SH3BGRL3 – SH3 domain-binding glutamic acid-rich-like protein, Sus scrofa

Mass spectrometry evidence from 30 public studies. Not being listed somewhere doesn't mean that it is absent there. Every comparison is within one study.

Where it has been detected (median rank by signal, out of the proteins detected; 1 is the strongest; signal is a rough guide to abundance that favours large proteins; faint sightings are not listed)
* lung  no. 56 of 4600 (1 study)
* airway leukocytes  no. 260 of 2400 (1 study)
* jejunum  no. 350 of 3500 (1 study)
* duodenum  no. 360 of 3500 (1 study)
* stomach fundus  no. 310 of 2400 (1 study)
* distal colon  no. 370 of 3200 (1 study)
* pancreas  no. 550 of 6500 (2 studies, 400 to 700)
* stomach pylorus  no. 380 of 3000 (1 study)
* cecum  no. 440 of 3500 (1 study)
* lung  no. 510 of 4200 (2 studies, 460 to 570)
* lung lower lobe  no. 490 of 3200 (1 study)
* proximal colon  no. 530 of 3500 (1 study)
* blood plasma  no. 300 of 1000 (1 study)
* pancreatic ductal organoids  no. 850 of 8300 (1 study)
* cerebral cortex  no. 640 of 4600 (1 study)
* lung upper lobe  no. 510 of 2900 (1 study)
* caudate nucleus  no. 690 of 5100 (1 study)
* skeletal muscle  no. 320 of 780 (1 study)
* glomerulus  no. 430 of 1400 (1 study)
* fermented sausage (Sus scrofa with Lactococcus lactis)  no. 540 of 1900 (1 study)
* liver  no. 830 of 3700 (2 studies, 590 to 1100)
* longissimus dorsi muscle  no. 1000 of 5100 (1 study)
* ileum  no. 850 of 3300 (1 study)
* jejunum (Sus scrofa domesticus with Porcine epidemic diarrhea virus)  no. 620 of 1300 (1 study)
* jejunum  no. 640 of 1300 (1 study)
* skeletal muscle  no. 1100 of 3000 (1 study)
* granulosa cells  no. 1200 of 3100 (1 study)
* heart left ventricle  no. 790 of 1300 (1 study)
* endometrium  no. 1600 of 5100 (1 study)
* anterior pituitary cells  no. 1900 of 6400 (1 study)
* IPEC-J2 cells (Sus scrofa with Salmonella enterica)  no. 1100 of 2100 (1 study)
* kidney  no. 1400 of 3300 (1 study)
* IPEC-J2 cells  no. 1100 of 2000 (1 study)
* heart  no. 1200 of 2400 (1 study)
* pituitary gland  no. 2500 of 6400 (1 study)

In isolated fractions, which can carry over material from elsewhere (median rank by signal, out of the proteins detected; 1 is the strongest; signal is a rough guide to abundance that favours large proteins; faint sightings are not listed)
* seminal plasma, extracellular vesicles  no. 100 of 1500 (4 studies, 32 to 140)

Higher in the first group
* Duchenne muscular dystrophy model (DMD exon 52 deletion) vs wild type — skeletal muscle (tibialis cranialis) of 3.5-month-old pigs — 1.7-fold (n=3)

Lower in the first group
* 6 months vs 0 months old, large-body Lijiang pigs — longissimus dorsi muscle of large-body Lijiang pigs — 2.2-fold (n=3)
* 6 months vs 0 months old, small-body Lijiang pigs — longissimus dorsi muscle of small-body Lijiang pigs — 2.2-fold (n=3)